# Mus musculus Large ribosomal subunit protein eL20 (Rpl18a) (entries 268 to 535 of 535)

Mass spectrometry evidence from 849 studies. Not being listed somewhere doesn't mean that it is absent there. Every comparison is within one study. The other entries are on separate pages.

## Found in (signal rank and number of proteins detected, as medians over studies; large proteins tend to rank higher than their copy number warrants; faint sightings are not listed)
- 4-cell embryo — rank 700 of 2000 (3 studies, 630 to 880)
- colon absorptive progenitor cells — rank 630 of 1600 (1 study)
- dentate gyrus granule cell layer — rank 950 of 3700 (1 study)
- heart left ventricle — rank 1000 of 4200 (5 studies, 300 to 1600)
- soleus muscle — rank 1100 of 4500 (6 studies, 200 to 2000)
- colon enterocytes — rank 620 of 1500 (1 study)
- kidney abscess (Mus musculus with Staphylococcus aureus) — rank 730 of 2100 (1 study)
- metaphase II oocytes — rank 650 of 1600 (1 study)
- saliva — rank 850 of 2700 (1 study)
- cardiomyocytes — rank 690 of 1800 (3 studies, 680 to 980)
- liver sinusoidal endothelial cells — rank 1300 of 6500 (1 study)
- cortical neurons (Mus musculus with West Nile virus) — rank 1100 of 4800 (1 study)
- triceps brachii muscle — rank 750 of 2000 (1 study)
- sperm — rank 1100 of 4200 (3 studies, 690 to 1600)
- hippocampus — rank 1100 of 4400 (37 studies, middle half 1000 to 1800)
- motor cortex — rank 790 of 2100 (1 study)
- tendon — rank 830 of 2300 (3 studies, 86 to 970)
- gonadal white adipose tissue — rank 570 of 1000 (1 study)
- muscle — rank 1000 of 3500 (3 studies, 530 to 1100)
- colon secretory progenitor cells — rank 600 of 1100 (1 study)
- skeletal muscle fibers — rank 720 of 1700 (2 studies, 520 to 930)
- spinal cord stem cell cultures — rank 1300 of 4900 (1 study)
- sciatic nerve — rank 1500 of 6400 (5 studies, 220 to 2400)
- circle of Willis — rank 1200 of 4000 (1 study)
- aortic root — rank 910 of 2400 (1 study)
- brain — rank 1300 of 5200 (40 studies, middle half 1100 to 1900)
- hypothalamus — rank 1400 of 6000 (7 studies, 830 to 2100)
- cornea — rank 600 of 1000 (2 studies, 420 to 780)
- prefrontal cortex — rank 1400 of 5600 (4 studies, 820 to 1700)
- tear fluid — rank 690 of 1300 (2 studies, 610 to 760)
- cerebral cortex — rank 1300 of 4500 (15 studies, middle half 990 to 1600)
- 1-cell embryo — rank 870 of 2000 (2 studies, 650 to 1100)
- quadriceps muscle — rank 1100 of 3100 (3 studies, 940 to 1300)
- pelvis — rank 1600 of 6100 (1 study)
- aorta — rank 1300 of 4400 (3 studies, 970 to 2300)
- full-grown oocytes — rank 1100 of 3200 (2 studies, 990 to 1300)
- 2-cell embryo — rank 880 of 1800 (2 studies, 840 to 930)
- inhibitory forebrain neurons — rank 1300 of 3800 (1 study)
- lung neutrophils — rank 1300 of 4000 (2 studies)
- large intestine — rank 1800 of 7300 (1 study)
- forearm bone — rank 1700 of 6400 (1 study)
- diaphragm — rank 1700 of 6100 (1 study)
- cecal submucosal edema — rank 980 of 2100 (1 study)
- type II pneumocytes — rank 870 of 1600 (1 study)
- thalamus — rank 2100 of 8800 (1 study)
- cone photoreceptors — rank 740 of 1100 (1 study)
- cortex — rank 1300 of 3400 (2 studies, 1100 to 1500)
- suprachiasmatic nucleus — rank 860 of 1500 (1 study)
- peripheral nerve — rank 1300 of 2900 (1 study)
- flexor digitorum brevis muscle — rank 940 of 1700 (1 study)
- hippocampal slice culture — rank 980 of 1800 (1 study)
- dentate gyrus — rank 1500 of 3800 (2 studies, 1100 to 1800)
- femur — rank 1900 of 6200 (1 study)
- forebrain — rank 2100 of 7600 (1 study)
- gonadal adipose tissue — rank 1900 of 6400 (1 study)
- Th17 cells — rank 1600 of 4600 (2 studies, 460 to 2800)
- liver endothelial cells — rank 1600 of 4100 (1 study)
- striatum — rank 1800 of 5400 (8 studies, middle half 1200 to 2100)
- monocytic MDSCs — rank 1100 of 1900 (1 study)
- subcutaneous adipose tissue — rank 2000 of 6200 (2 studies, 1400 to 2600)
- cochlea — rank 1000 of 1500 (1 study)
- lung fibroblasts — rank 2300 of 7100 (1 study)
- cerebrospinal fluid — rank 1400 of 2500 (2 studies, 1300 to 1400)
- nucleus accumbens — rank 1700 of 3600 (2 studies, 980 to 2400)
- mixed forebrain culture — rank 1700 of 3300 (1 study)
- medial prefrontal cortex — rank 1500 of 2400 (1 study)
- midbrain — rank 2200 of 5100 (1 study)
- superior mesenteric artery — rank 1600 of 2400 (1 study)
- heart infarct border zone — rank 1900 of 2900 (1 study)
- mini-oocytes — rank 2800 of 6000 (1 study)
- mammary xenograft tumor (Homo sapiens with Mus musculus) — rank 4400 of 8300 (1 study)

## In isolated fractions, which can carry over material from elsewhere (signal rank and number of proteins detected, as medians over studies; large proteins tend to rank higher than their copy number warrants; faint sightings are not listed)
- induced regulatory T cells, cell surface — rank 28 of 2400 (1 study)
- embryonic stem cells, ribosome-associated proteins — rank 19 of 730 (1 study)
- brain microvessels, microvascular fragments — rank 68 of 9100 (1 study)
- pachytene/diplotene/diakinesis spermatocytes, chromatin — rank 38 of 2000 (1 study)
- embryonic tissues, ribosomes — rank 22 of 570 (1 study)
- pluripotent stem cells, chromatin — rank 81 of 5600 (1 study)
- neocortex, polysomes — rank 49 of 2000 (1 study)
- embryonic stem cells, ribosome pellet — rank 31 of 730 (1 study)
- neocortex, 80S ribosomes — rank 57 of 2200 (1 study)
- J774 macrophages, light membranes — rank 67 of 3100 (1 study)
- adipocytes, extracellular vesicles — rank 55 of 1800 (1 study)
- frontal cortex, synaptosomes — rank 72 of 3000 (1 study)
- testis, 80S ribosomes — rank 54 of 1400 (1 study)
- GT1-7 cells, mitochondria — rank 110 of 3400 (1 study)
- forebrain, ribosome-enriched fraction — rank 37 of 400 (1 study)
- mesothelial cells, membranes — rank 160 of 6000 (1 study)
- C2C12 cells, cytoplasm — rank 180 of 6900 (1 study)
- cortical neurons, membranes — rank 95 of 1900 (1 study)
- GT1-7 cells, light organelle pellet — rank 130 of 3500 (1 study)
- small intestinal epithelial cells, cytosol — rank 160 of 4900 (1 study)
- mesothelial cells, cytosol — rank 160 of 4200 (1 study)
- pancreas, extracellular matrix-enriched fraction — rank 84 of 1200 (1 study)
- brain, extracellular vesicles — rank 120 of 2300 (2 studies, 110 to 130)
- iKras PDAC cells, RNA-bound proteins (OOPS interface) — rank 120 of 2200 (1 study)
- macrophages, ribosomes — rank 100 of 1400 (1 study)
- liver, nuclear extract — rank 210 of 6500 (1 study)
- Engelbreth-Holm-Swarm sarcoma, extracellular matrix — rank 110 of 1600 (1 study)
- MC3T3-E1 cells, matrix vesicles — rank 110 of 1600 (1 study)
- B16-F10 cells, protein aggregates — rank 100 of 1400 (1 study)
- small intestinal epithelial cells, membranes — rank 240 of 6400 (1 study)
- bone marrow, cytoplasm — rank 270 of 7300 (1 study)
- 4T1 cells, small extracellular vesicles — rank 190 of 3300 (2 studies, 160 to 220)
- iKras PDAC cells, OOPS organic phase — rank 170 of 2600 (1 study)
- placenta, extracellular vesicles — rank 130 of 1200 (1 study)
- embryonic stem cells, cytosol — rank 210 of 3300 (1 study)
- cytotoxic T cells, extracellular vesicles — rank 150 of 1500 (1 study)
- hepatic stellate cells, cytosol — rank 220 of 3100 (1 study)
- embryonic stem cells, mitotic chromosomes — rank 230 of 3100 (1 study)
- heart, decellularized extracellular matrix — rank 210 of 2600 (1 study)
- T-cell blasts, exosomes — rank 230 of 3100 (1 study)
- leptotene/zygotene spermatocytes, chromatin — rank 170 of 1700 (1 study)
- brain, nucleus — rank 250 of 3100 (1 study)
- stem cells, chromatin — rank 300 of 4300 (1 study)
- E0771 LM2 cells, plasma membrane — rank 270 of 3300 (1 study)
- MH-S cells, extracellular vesicles — rank 300 of 4300 (1 study)
- splenic dendritic cells, intracellular compartment — rank 180 of 1500 (1 study)
- lung, nuclear extract — rank 410 of 7400 (1 study)
- brain, pericentric heterochromatin — rank 250 of 2800 (1 study)
- cytotoxic T cells, culture medium — rank 160 of 1000 (1 study)
- embryonic stem cells, nucleus — rank 370 of 5400 (2 studies, 280 to 450)
- liver, cytoplasm — rank 420 of 6600 (1 study)
- kidney, nuclear extract — rank 450 of 7200 (1 study)
- liver, nucleus — rank 290 of 2800 (1 study)
- T-cell blasts, T-cell immunological synaptosomes — rank 320 of 3300 (1 study)
- skeletal muscle, insoluble fraction — rank 230 of 1800 (1 study)
- RAW264.7 cells, extracellular vesicles — rank 170 of 930 (1 study)
- liver, post-nuclear supernatant — rank 350 of 3800 (1 study)
- brown adipocytes, mitochondria — rank 320 of 3200 (1 study)
- cerebral cortex, cytosol — rank 520 of 8200 (1 study)
- 4T1 cells, extracellular vesicles — rank 190 of 1100 (1 study)
- C2C12 cells, extracellular vesicles — rank 140 of 540 (1 study)
- Neuro-2a cells, soluble fraction — rank 230 of 1300 (1 study)
- RAW264.7 cells, exosomes — rank 180 of 790 (1 study)
- C2C12 myotubes, culture medium — rank 230 of 1200 (1 study)
- bone marrow neutrophils, neutrophil extracellular traps — rank 450 of 4600 (1 study)
- bone marrow, membranes — rank 620 of 8500 (1 study)
- C2C12 cells, nucleus — rank 510 of 5800 (1 study)
- liver, membranes — rank 400 of 3500 (1 study)
- tail tendon, high salt/SDS extract — rank 230 of 1100 (1 study)
- retina photoreceptor segments, photoreceptor segments — rank 390 of 3000 (1 study)
- cancer-associated fibroblasts, culture medium — rank 430 of 3400 (1 study)
- 4T1 cells, big extracellular vesicles — rank 180 of 620 (1 study)
- cortical neuron soma, soma — rank 570 of 5800 (1 study)
- epiblast stem cells, chromatin — rank 480 of 4000 (1 study)
- heart left ventricle, soluble fraction — rank 480 of 3800 (1 study)
- inferior colliculus, synaptosome-enriched P2 fraction — rank 530 of 4700 (1 study)
- hippocampus, cytosol — rank 680 of 7800 (1 study)
- liver, mitochondria — rank 400 of 2500 (2 studies, 320 to 480)
- embryonic fibroblasts, membranes — rank 490 of 3700 (1 study)
- SCLC cells, extracellular vesicles — rank 390 of 2300 (1 study)
- heart, membranes — rank 420 of 2700 (1 study)
- embryonic stem cells, chromatin — rank 500 of 3500 (4 studies, 390 to 840)
- lung, extracellular vesicles — rank 430 of 2600 (1 study)
- hepatic stellate cells, membranes — rank 520 of 3900 (1 study)
- splenic dendritic cells, plasma membrane — rank 340 of 1400 (1 study)
- retina outer nuclear layer, outer nuclear layer — rank 520 of 3200 (1 study)
- tail tendon, soluble fraction — rank 510 of 2600 (1 study)
- cultured cancer cell lines, extracellular vesicles — rank 370 of 1400 (1 study)
- dermal microvascular endothelial cells, extracellular vesicles — rank 580 of 3300 (1 study)
- retina, membranes — rank 550 of 2600 (2 studies, 300 to 810)
- spinal cord, insoluble fraction — rank 680 of 3800 (1 study)
- embryonic stem cells, nuclear extract — rank 680 of 3800 (1 study)
- liver, pericentric heterochromatin — rank 530 of 2100 (1 study)
- brain endothelial cells, culture medium — rank 520 of 2000 (1 study)
- gonadal white adipocytes, culture medium — rank 960 of 6900 (1 study)
- urinary bladder, integral membranes — rank 520 of 1800 (1 study)
- early differentiated embryonic stem cells, chromatin — rank 790 of 4200 (1 study)
- brain endothelial cells, extracellular vesicles — rank 860 of 4900 (1 study)
- forebrain excitatory neurons, nucleus — rank 570 of 2100 (1 study)
- 8661 pancreatic cancer cells, culture medium — rank 660 of 2600 (1 study)
- cerebral cortex, synaptosomes — rank 1100 of 6400 (2 studies)
- liver, extracellular matrix — rank 730 of 2800 (1 study)
- 9091 pancreatic cancer cells, culture medium — rank 760 of 2700 (1 study)
- bone marrow neutrophils, neutrophil extracellular traps (Mus musculus with SFTS virus) — rank 950 of 4200 (1 study)
- hippocampus, synaptosomes — rank 1000 of 4800 (3 studies, 640 to 1100)
- pancreas, soluble fraction — rank 1000 of 4000 (1 study)
- primary myoblasts, cytoplasm — rank 1100 of 3800 (1 study)

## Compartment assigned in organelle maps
- ribosome — kidney, liver, tibialis anterior muscle

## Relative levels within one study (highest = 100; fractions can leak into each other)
- blastocyst 100, morula 40, germinal vesicle oocytes 13, metaphase II oocytes 10, down to 2-cell embryo 5
- left ventricle 100, right ventricle 78, left atrium 43, right atrium 43
- liver 100, kidney 52, brain 27
- thymus 100, spleen 77, lung 32, kidney 17
- blastocyst 100, morula 53, 8-cell embryo 36, MII oocytes 26, down to late 2-cell embryo 19
- muscle-tendon junction 100, skeletal muscle 72, tendon 45
- liver 100, kidney 51, brain 33
- bone marrow 100, spleen 72, heart 25, liver 22, down to subcutaneous white adipose tissue 9
- paw skin 100, dorsal root ganglion 81, sciatic nerve 38, dorsal spinal cord 25
- fractions of neural stem cells: cytosol 100, whole 53, nucleus 21
- fractions of 4T1 cells: small extracellular vesicles 100, large extracellular vesicles 83, 2800 g pellet 72, blebbisomes 34, down to motile vesicles 4

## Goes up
- mouse oocytes and preimplantation embryos; 8-cell embryo vs 4-cell embryo: 1.7-fold (n=3)
- aorta arch of adult male Ldlr-/- mice; high-fat diet vs normal chow diet: 1.6-fold (n=5)
- primary B cells from mouse lymph nodes, activated in culture; LPS + IL-4 stimulation vs naive: 1.8-fold (n=3)
- primary B cells from mouse lymph nodes; activated vs naive: 2.1-fold (n=3)
- CD19+ B cells sorted from lymph nodes of adult C57BL/6 mice; LPS and IL-4 (24 h) vs naive: 2.4-fold (n=3)
- B cells purified from lymph nodes of adult C57BL/6 mice; anti-CD40 (40 h) vs naive: 1.7-fold (n=3)
- B cells purified from lymph nodes of adult C57BL/6 mice; anti-CD40 + IL-4 (40 h) vs naive: 2-fold (n=3)
- B cells purified from lymph nodes of adult C57BL/6 mice; anti-IgM (40 h) vs naive: 2.7-fold (n=3)
- B cells purified from lymph nodes of adult C57BL/6 mice; anti-IgM + anti-CD40 (40 h) vs naive: 2.7-fold (n=3); this study has 2 more such comparisons
- blastocysts from C57BL/6J female x PWK/PhJ male mice, cultured in vitro from 8-cell embryos vs full-grown oocytes of C57BL/6J female mice; blastocyst vs full-grown oocyte: 4.3-fold (n=2)
- bone marrow-derived macrophages from C57BL/6 mice differentiated in culture with M-CSF; PGN4.9 nanoadjuvant vs no nanoadjuvant, in IL-4-polarised macrophages: 2.9-fold (n=3)
- sorted CD45-intermediate B220-intermediate IgM-negative pro- and pre-B cell precursors from bone marrow of mice; leukemia with heterozygous mutant IL7R vs control pro/pre-B cells: 1.7-fold (n=3)
- naive CD4 T cells sorted from lymph nodes of mice; 24 h anti-CD3/CD28 activation vs resting, wild type: 1.8-fold (n=3)
- corpus callosum of mice; lysolecithin lesion at 7 dpi vs no injection: quantified only in 7 dpi (n=4)
- ribosome-associated proteins enriched by RAPIDASH from mouse E14 embryonic stem cells vs ribosome-containing sucrose cushion pellet from mouse E14 embryonic stem cells; RAPIDASH eluate vs sucrose cushion pellet: 1.5-fold (n=3)
- medium conditioned for 24 h by gonadal white adipose tissue adipocytes from high-fat-diet-fed mice; medium from Atg7 knockout adipocytes vs medium from wild type adipocytes, both on high-fat diet: 1.5-fold (n=4)
- hearts of 26-day-old Bud23 fl/fl mice; Bud23 knockout (Mck-Cre) vs Cre-negative littermate control: 1.7-fold (n=3)
- heart tissue of mice; Barth syndrome model vs wild type, both given solvent: 2.3-fold (n=3)
- intestinal epithelial cells isolated from the colon of mice; wild-type Citrobacter rodentium infection vs uninfected: 1.4-fold (n=2)
- cultured primary mouse mast cells; IgE, IL-4 and IL-33 vs untreated: 1.6-fold (n=4)
- CD11b-positive microglia isolated from cerebrum of mice; APP NL-G-F knock-in vs wild type, 12 months old: 1.8-fold (n=3)
- mouse oocytes and pre-implantation embryos, zona pellucida removed; morula vs 8-cell embryo: 5.7-fold (n=2)
- naive CD4+ T cells purified from spleens of mice; 24 h activation with anti-CD3/CD28 vs resting, young mice: 1.8-fold (n=3)
- mouse NIH/3T3 fibroblasts; cycloheximide vs control: 1.8-fold (n=4)
- primary hepatocytes isolated from liver of adult male C57BL/6NTac mice and 2D-cultured vs liver of adult male C57BL/6NTac mice; 24 h 2D culture of primary hepatocytes vs whole liver: 2.4-fold (n=8)
- phagosomes isolated from RAW264.7 mouse macrophages; IFN-γ activation vs resting: quantified only in IFN-γ (n=3)
- right ventricle of mice; Pkp2 conditional knockout vs control: 1.3-fold (n=5)
- epididymal spermatozoa of adult C57BL/6J mice; Tekt5 knockout vs wild type: 4.7-fold (n=3)
- sorted male germ cells from mouse testis; zygotene vs leptotene spermatocytes: 1.5-fold (n=3)
- flow-sorted splenic CD4+ T cells from Plasmodium chabaudi-infected mice at day 6 of infection; activated (CD11a-positive) vs control (CD11a-negative) CD4+ T cells, in P2rx7 knockout mice: 1.6-fold (n=3)

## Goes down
- conditioned medium of lethally irradiated mouse 3T3-J2 fibroblast feeder cells; low-quality vs standard-quality feeder layer, medium at 16 h: quantified only in SQ 16 h (n=3)
- secreted proteins in concentrated culture supernatant of mouse 9091 pancreatic cancer cells; trametinib plus nintedanib (3 days) vs untreated: 1.6-fold (n=3)
- secreted proteins in concentrated culture supernatant of mouse 9091 pancreatic cancer cells; trametinib plus nintedanib (7 days) vs untreated: 2-fold (n=3)
- splenic follicular B cells from mice, sorted and activated in culture with anti-IgM and IL-4 for 24 h; Myc knockout vs control: 1.7-fold (n=3)
- single pre-implantation mouse embryos; FOXO inhibitor vs none, both with L-carnitine under mTOR inhibitor for 2 days: 2.2-fold (n=4)
- brain of C57BL/6J mice; 4 weeks vs 1 week of age: 1.8-fold (n=9)
- crude synaptic vesicle fraction from brains of mice; 3 months vs 1 month old, wild type: 1.4-fold (n=3)
- cultured mouse cells with mutant ZNG1 vs cultured mouse cells with wild-type ZNG1; ZNG1 mutant vs wild type, both with Beng50: 1.9-fold (n=4)
- epididymal visceral white adipose tissue of mice; 4 weeks high-fat diet then 4 weeks chow vs 8 weeks regular chow: 1.7-fold (n=5)
- mouse HL-1 cardiomyocyte cells; hypoxia (10% O2) 24 h vs normoxia: 1.6-fold (n=3)
- mouse HL-1 cardiomyocyte cells; hypoxia (10% O2) 48 h vs normoxia: 1.6-fold (n=3)
- neutrophils differentiated from mouse Hoxb8 cells for 4 days vs mouse Hoxb8 cell-derived progenitors, before differentiation; day 4 neutrophils vs day 0 progenitors, control cells: 1.9-fold (n=3)
- whole lenses of postnatal day 30 C57BL/6J mice vs whole lenses of postnatal day 1 C57BL/6J mice; postnatal day 30 vs postnatal day 1, wild type: 1.3-fold (n=3)
- liver of mice; CDAHFD vs regular chow: 1.6-fold (n=6)
- liver of LAP-tTA/tetO-MYC mice; MYC-driven hepatocellular carcinoma (MYC on) vs normal liver (MYC off): 2.4-fold (n=9)
- cytoplasmic fraction of livers from 3-month-old C57BL/6 mice; hepatocyte-specific Atg7 knockout vs control: 1.6-fold
- matrix vesicles isolated from extracellular matrix of MC3T3-E1 mouse osteoblast cultures; day 21 vs day 7 of osteogenic differentiation: 2.6-fold (n=3)
- oocyte-like cells (mini-oocytes) induced in culture from mouse embryonic stem cells vs fully grown oocytes collected from ovaries of mice; 4F mini-oocytes (day 21) vs in vivo fully grown oocytes: 3.5-fold (n=3)
- neocortex lysate of CD-1 mice; E15.5 vs E14: 1.7-fold (n=3)
- conditioned medium of cultured pancreatic cancer cells derived from KPCP mouse tumors; BB94 vs DMSO: 1.6-fold (n=3)
- sciatic nerve of C57BL/6J mice; 14-week-old vs 4-week-old females: 1.5-fold (n=3)
- tibialis anterior skeletal muscle of adult mice; p300/CBP double knockout (day 5) vs wild type: 1.4-fold (n=3)

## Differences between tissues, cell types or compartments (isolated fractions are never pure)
- extracellular vesicles from mouse 4T1 breast cancer cells; MoVes vs small EVs: 22-fold lower (n=3)
- extracellular vesicles from mouse 4T1 breast cancer cells; MoVes vs large EVs: 23-fold lower (n=3)
- Mus musculus; brain capillary fraction vs whole brain lysate: 1.6-fold higher (n=4)
- Mus musculus; GFP-positive interneurons vs GFP-negative cells, both from sham mice: 1.7-fold higher (n=6)
- Mus musculus; GFP-positive interneurons vs GFP-negative cells, both sham: 1.7-fold higher (n=6)
- Mus musculus; distal vs proximal colon epithelium: 2-fold higher (n=4)
- Mus musculus; dorsal spinal cord vs dorsal root ganglia: 3.2-fold lower (n=6)
- Mus musculus; kidney vs brain: 1.9-fold higher (n=2)
- Mus musculus; kidney vs brain: 1.6-fold higher (n=2)
- Mus musculus nuclear extract; kidney vs liver, ZT4: 1.8-fold lower (n=3)
- Mus musculus nuclear extract; kidney vs liver, ZT7: 4.1-fold lower (n=3)
- heart tissue of mice; left atrium vs left ventricle: 2.3-fold lower (n=3)
- Mus musculus; liver vs kidney: 1.5-fold higher (n=4)
- Mus musculus; liver vs brain: 3.7-fold higher (n=2)
- Mus musculus; liver vs brain: 3-fold higher (n=2)
- Mus musculus; lung vs kidney: 1.7-fold higher (n=3)
- Mus musculus nuclear extract; lung vs liver, ZT7: 6.2-fold lower (n=3)
- mouse neural stem cells; nucleus vs whole cell input: 2.5-fold lower (n=4)
- mouse neural stem cells; nucleus vs cytosol: 4.7-fold lower (n=4)
- Mus musculus; sorted mast cells vs total peritoneal exudate cells: 2.3-fold lower (n=6)
- Mus musculus; outer nuclear layer vs photoreceptor segments, in control mice: 1.5-fold lower (n=6)
- heart tissue of mice; right atrium vs right ventricle: 1.8-fold lower (n=3)
- soleus muscle of mice, dissected into parts; tendon vs muscle-tendon junction: 2.1-fold lower (n=4)

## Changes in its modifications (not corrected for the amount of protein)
- S123 phosphorylation (P62717): hippocampus of adult male C57BL/6N mice; pilocarpine-induced status epilepticus vs mock treatment, both 24 h after, diazepam given to both: 1.4-fold higher (n=4)
- S123 phosphorylation (P62717): quiescent primary lung fibroblasts from mice, grown to confluence in culture; 32 °C vs 37 °C, both in 350 mOsm/l medium: 1.7-fold lower (n=2)
- S71 phosphorylation (P62717): mouse mammary tumour cells with a conditional p38a (Mapk14) allele, SILAC-labelled cultures, phosphopeptide-enriched; p38a deletion (4-hydroxytamoxifen) vs ethanol vehicle: 1.6-fold lower (n=7)